## Homo sapiens Adipogenesis regulatory factor (ADIRF) [Q15847] (entries 1 to 188 of 377)

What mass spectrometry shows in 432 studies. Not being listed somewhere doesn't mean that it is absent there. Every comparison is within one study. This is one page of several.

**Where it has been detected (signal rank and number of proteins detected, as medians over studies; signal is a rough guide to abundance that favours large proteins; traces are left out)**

- intestine: rank 43 of 2200 (1 study)
- jejunum: rank 23 of 160 (1 study)
- femoral artery: rank 160 of 3600 (1 study)
- meningioma: rank 59 of 450 (1 study)
- HCC1937 cells: rank 180 of 4100 (1 study)
- thoracic aorta: rank 240 of 6800 (1 study)
- jejunal enterocytes: rank 240 of 6200 (1 study)
- aortic valve: rank 200 of 3800 (1 study)
- jejunal enteroids: rank 330 of 6700 (1 study)
- infrarenal aorta: rank 190 of 2300 (1 study)
- colon cancer cells: rank 320 of 6100 (1 study)
- melanoma tumor: rank 210 of 2700 (1 study)
- HMEC-1 cells: rank 270 of 3300 (1 study)
- MCF7-TR cells: rank 170 of 1300 (1 study)
- inner foreskin: rank 120 of 580 (1 study)
- jejunal mucosa: rank 390 of 6400 (1 study)
- mammary xenograft tumor (Homo sapiens with Mus musculus): rank 450 of 8100 (1 study)
- luminal progenitor cells: rank 390 of 5800 (1 study)
- ocular surface: rank 200 of 1600 (1 study)
- epidermal keratinocytes: rank 190 of 1300 (1 study)
- HaCaT cells: rank 270 of 2500 (9 studies, middle half 150 to 1100)
- amnion: rank 260 of 2100 (1 study)
- subcutaneous adipose tissue: rank 320 of 3100 (4 studies, 63 to 1000)
- visceral adipose tissue: rank 280 of 2300 (3 studies, 65 to 960)
- outer foreskin: rank 160 of 600 (1 study)
- skin organoid epidermis: rank 560 of 7100 (1 study)
- MDA-MB-415 cells: rank 450 of 4000 (1 study)
- tear fluid and conjunctival cells: rank 230 of 1100 (1 study)
- synovial fibroblasts: rank 470 of 4100 (2 studies, 57 to 870)
- keratinocytes: rank 470 of 4100 (4 studies, 340 to 2000)
- lung: rank 460 of 3900 (8 studies, middle half 300 to 1300)
- A431 cells: rank 520 of 4400 (3 studies, 100 to 3500)
- gingival crevicular fluid (Homo sapiens with microbial community): rank 390 of 2500 (1 study)
- Tig120 fibroblasts: rank 460 of 3500 (1 study)
- ileum: rank 490 of 3500 (1 study)
- saliva: rank 260 of 970 (4 studies, 160 to 460)
- retina: rank 390 of 2100 (1 study)
- left atrium: rank 620 of 5300 (1 study)
- gingiva: rank 330 of 1400 (1 study)
- amygdala: rank 360 of 1700 (1 study)
- dental pulp: rank 260 of 870 (1 study)
- outer annulus fibrosus: rank 350 of 1500 (1 study)
- brown adipocytes: rank 510 of 3100 (1 study)
- carotid artery: rank 430 of 2200 (1 study)
- adipocytes: rank 580 of 3700 (2 studies, 44 to 1100)
- testicular peritubular cells: rank 480 of 2600 (2 studies, 400 to 560)
- duodenum: rank 360 of 1300 (2 studies, 280 to 440)
- alveolar type 2 epithelial cells: rank 500 of 2600 (1 study)
- buccal epithelial cells: rank 210 of 440 (1 study)
- HCT116 cells: rank 740 of 5300 (28 studies, middle half 550 to 1800)
- skin: rank 450 of 1900 (6 studies, 240 to 880)
- urinary bladder: rank 580 of 3100 (2 studies, 400 to 750)
- HGEK-16 gingival keratinocytes (Homo sapiens with Aggregatibacter aphrophilus with Aggregatibacter actinomycetemcomitans): rank 620 of 3300 (1 study)
- anus: rank 540 of 2600 (1 study)
- dermal interstitial fluid: rank 390 of 1300 (1 study)
- HGEK-16 gingival keratinocytes: rank 600 of 3100 (1 study)
- foreskin fibroblasts: rank 920 of 7200 (1 study)
- intracranial artery: rank 230 of 420 (1 study)
- bronchial epithelial cells (Homo sapiens with Severe acute respiratory syndrome coronavirus 2): rank 820 of 5400 (1 study)
- kidney endothelial cells: rank 1000 of 8500 (1 study)
- Hs 766T cells: rank 560 of 2400 (2 studies, 470 to 650)
- head and neck squamous cell carcinoma tumor: rank 1100 of 9200 (1 study)
- intestinal epithelial cell monolayers: rank 900 of 5500 (1 study)
- lung endothelial cells: rank 1100 of 8500 (1 study)
- MIA PaCa-2 cells: rank 880 of 5200 (10 studies, middle half 570 to 2100)
- HGEK-16 gingival keratinocytes (Homo sapiens with Aggregatibacter aphrophilus): rank 700 of 3300 (1 study)
- aortic endothelial cells: rank 1100 of 8600 (1 study)
- LS174T cells: rank 730 of 3500 (1 study)
- SW48 cells: rank 730 of 3400 (1 study)
- SK-BR-3 cells: rank 940 of 5600 (3 studies, 81 to 2700)
- PC-3 cells: rank 1100 of 7200 (6 studies, 570 to 3000)
- MCF-7 cells: rank 860 of 4400 (16 studies, middle half 670 to 2000)
- glomeruli: rank 800 of 3800 (2 studies, 690 to 910)
- dental pulp stem cells: rank 860 of 4400 (1 study)
- HGEK-16 gingival keratinocytes (Homo sapiens with Aggregatibacter actinomycetemcomitans): rank 760 of 3300 (1 study)
- sonicate fluid: rank 420 of 1000 (1 study)
- bronchial epithelial cells (Homo sapiens with Severe acute respiratory syndrome-related coronavirus): rank 990 of 5400 (1 study)
- coronary artery: rank 400 of 880 (1 study)
- seminal vesicle: rank 590 of 1800 (1 study)
- right atrium: rank 1000 of 5200 (2 studies, 730 to 1300)
- ovary: rank 850 of 3600 (2 studies, 310 to 1400)
- enteroids: rank 1100 of 6300 (1 study)
- A431/CCKBR cells: rank 840 of 3500 (1 study)
- small intestine epithelium: rank 430 of 890 (1 study)
- mitral valve: rank 660 of 1900 (2 studies, 280 to 1000)
- endothelial colony forming cells: rank 1400 of 8300 (1 study)
- tear fluid: rank 840 of 3000 (5 studies, 160 to 1700)
- BT-474 cells: rank 1200 of 5800 (4 studies, 560 to 2800)
- hippocampus: rank 870 of 3000 (2 studies, 700 to 1000)
- tumor interstitial fluid: rank 760 of 2200 (1 study)
- sweat: rank 490 of 920 (2 studies, 480 to 500)
- HaCaT cells (Homo sapiens with Human alphaherpesvirus 1): rank 1200 of 5800 (1 study)
- cardiac endothelial cells: rank 1500 of 8400 (1 study)
- uterine fluid: rank 820 of 2400 (1 study)
- mesenchymal stem cells: rank 1400 of 7500 (1 study)
- breast: rank 800 of 2300 (6 studies, 310 to 1600)
- pancreatic tumor: rank 1500 of 7600 (3 studies, 600 to 3700)
- pancreatic stellate cells: rank 550 of 1000 (1 study)
- HPAF-II cells: rank 890 of 2700 (3 studies, 820 to 1100)
- mammary gland: rank 530 of 950 (1 study)
- lymph node perfusate: rank 670 of 1500 (1 study)
- breast tumor: rank 1200 of 4900 (3 studies, 1200 to 3200)
- PANC-1 and stellate cell co-culture: rank 830 of 2200 (1 study)
- cultured adipocytes: rank 1400 of 6000 (1 study)
- temporal lobe: rank 1100 of 3800 (1 study)
- pancreatic neuroendocrine neoplasm: rank 1500 of 7000 (1 study)
- skin fibroblasts: rank 1200 of 4100 (6 studies, 260 to 2900)
- liver endothelial cells: rank 1700 of 8400 (1 study)
- fibroblastic foci: rank 960 of 2700 (1 study)
- BJ-5ta cells: rank 1500 of 6400 (1 study)
- coronary artery smooth muscle cells: rank 1100 of 3600 (2 studies)
- dermal fibroblasts: rank 1400 of 5400 (6 studies, 460 to 2600)
- paraganglioma: rank 1100 of 3500 (1 study)
- olfactory mucosa: rank 1100 of 3300 (1 study)
- muscle-tendon tissue: rank 1000 of 3000 (1 study)
- MCF7 and T47D cells: rank 1700 of 7400 (1 study)
- MCF10A cells: rank 1100 of 3300 (10 studies, middle half 610 to 2000)
- olfactory neuroepithelial cells: rank 1100 of 2900 (1 study)
- LS1034 cells: rank 1700 of 7900 (1 study)
- kidney tubulointerstitium: rank 1600 of 6800 (1 study)
- gastric cancer cell lines: rank 1700 of 7500 (1 study)
- skeletal muscle myotubes: rank 1200 of 3400 (2 studies, 510 to 1800)
- kidney: rank 1000 of 2500 (5 studies, 460 to 2500)
- SiHa cells (Homo sapiens with Human papillomavirus type 16): rank 1300 of 3900 (1 study)
- EBC-1 cells: rank 1500 of 5000 (2 studies, 1200 to 1700)
- prostate tumor orthograft (Homo sapiens with Mus musculus): rank 1200 of 3100 (1 study)
- nasal secretions: rank 780 of 1400 (1 study)
- HPAC cells: rank 1000 of 2400 (3 studies, 770 to 3100)
- lung tumor: rank 1500 of 5300 (2 studies, 850 to 2200)
- BxPC-3 cells: rank 1000 of 2400 (1 study)
- T24 cells: rank 1600 of 5700 (3 studies, 1200 to 2600)
- epiretinal membrane: rank 740 of 1200 (1 study)
- spleen: rank 1200 of 3200 (1 study)
- BT-20 cells: rank 1400 of 4000 (1 study)
- COR-L24 cells: rank 2000 of 8500 (1 study)
- HSMM-C3 cells: rank 1400 of 4100 (1 study)
- organotypic epidermis: rank 1800 of 6700 (1 study)
- glioblastoma primary cells: rank 1300 of 3200 (1 study)
- colon submucosa/wall: rank 1300 of 3000 (1 study)
- prostate: rank 1200 of 2500 (3 studies, 210 to 1400)
- OE33 cells: rank 1400 of 3700 (1 study)
- synovial membrane: rank 1900 of 7000 (1 study)
- pancreatic cancer cell lines: rank 1400 of 3500 (1 study)
- cancer cell lines: rank 1900 of 6600 (1 study)
- brain endothelial cells: rank 2200 of 8500 (1 study)
- colon organoids: rank 1700 of 4800 (2 studies, 45 to 3300)
- SUIT-2 cells: rank 1200 of 2500 (1 study)
- heart left ventricle: rank 1700 of 4900 (2 studies, 620 to 2800)
- occipital artery: rank 1600 of 4200 (1 study)
- urine: rank 1200 of 2200 (3 studies, 960 to 1500)
- glomerulus: rank 1100 of 1800 (4 studies, 1000 to 1200)
- bronchoalveolar lavage fluid: rank 1100 of 2000 (1 study)
- hepatocytes: rank 1500 of 3500 (5 studies, 920 to 2800)
- HBEC3-KT cells: rank 1800 of 4600 (1 study)
- ECRF24 cells: rank 1500 of 3300 (1 study)
- T47D cells: rank 1700 of 4300 (4 studies, 71 to 3300)
- testis: rank 2000 of 5700 (1 study)
- temporal artery: rank 1700 of 4200 (1 study)
- VCaP cells: rank 2100 of 6300 (2 studies, 1900 to 2400)
- NCI-H292 cells: rank 1200 of 2000 (1 study)
- GP2d cells: rank 2100 of 6200 (1 study)
- brain microvascular endothelial cells: rank 2200 of 6500 (2 studies, 1200 to 3200)
- SNU-C5 cells (Homo sapiens with Escherichia coli): rank 2600 of 9100 (1 study)
- left ventricle: rank 1900 of 4700 (4 studies, 990 to 2600)
- medulla oblongata: rank 1500 of 2900 (1 study)
- SNU-C5 cells: rank 2500 of 8000 (1 study)
- cartilage chondrocytes: rank 1600 of 3100 (1 study)
- LS180 cells: rank 2900 of 11000 (1 study)
- hepatocyte spheroids: rank 1700 of 3400 (2 studies, 1400 to 2000)
- esophagus: rank 2000 of 4600 (4 studies, 400 to 3500)
- thyroid gland: rank 1800 of 4100 (2 studies, 1600 to 2100)
- ovarian tumor: rank 2500 of 7300 (3 studies, 680 to 3500)
- iris: rank 1500 of 2800 (1 study)
- soleus muscle: rank 2200 of 5800 (1 study)
- PEO1 cells: rank 2300 of 6300 (1 study)
- colorectal tumor: rank 2600 of 8000 (2 studies, 1800 to 3400)
- bronchial epithelial cells: rank 2000 of 4600 (2 studies, 1500 to 2500)
- renal proximal tubular epithelial cells: rank 2600 of 7500 (1 study)
- carotid atherosclerotic plaque: rank 1600 of 3000 (2 studies, 900 to 2400)
- myocardium: rank 2300 of 6000 (1 study)
- internal thoracic artery endothelial cells: rank 1600 of 3000 (1 study)
- substantia nigra: rank 1800 of 3400 (2 studies, 320 to 3200)
- interventricular septum: rank 2200 of 5400 (1 study)
- SW480 cells: rank 2600 of 7200 (4 studies, 1400 to 3200)
- urothelial cells (Homo sapiens with BK polyomavirus): rank 2600 of 7500 (1 study)
- frontal cortex: rank 1900 of 3900 (4 studies, 1800 to 3600)
- liver: rank 2100 of 4900 (8 studies, middle half 1500 to 2500)
- heart: rank 1700 of 3200 (2 studies, 800 to 2700)